# FNDC3B (Uncharacterized protein), Gallus gallus

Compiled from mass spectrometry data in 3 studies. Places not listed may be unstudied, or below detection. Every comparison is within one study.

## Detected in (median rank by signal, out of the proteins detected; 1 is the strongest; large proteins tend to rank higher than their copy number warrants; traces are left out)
  embryonic fibroblasts: rank 1000 of 2300 (1 study)

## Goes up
  day 15 vs day 1 of chondrogenic culture — chondrogenic micromass cultures from chicken embryonic limb bud chondroprogenitor cells — 3.9-fold (n=3)
  day 6 vs day 1 of chondrogenic culture — chondrogenic micromass cultures from chicken embryonic limb bud chondroprogenitor cells — 4-fold (n=3)

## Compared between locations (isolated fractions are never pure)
  migrasomes (collagen) vs cell body — Gallus gallus embryo cells — 1.6-fold higher (n=3)